Title: LOC107911329 Late embryogenesis abundant protein 2 in Gossypium hirsutum [A0A1U8JWM1]

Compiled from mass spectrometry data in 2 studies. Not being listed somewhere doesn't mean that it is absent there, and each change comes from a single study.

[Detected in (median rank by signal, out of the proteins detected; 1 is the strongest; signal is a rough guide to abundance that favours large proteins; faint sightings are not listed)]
* mature pollen: rank 140 of 4400 (1 study)
* pollen: rank 91 of 810 (1 study)
* pollen, binucleate microspore stage: rank 1800 of 4500 (1 study)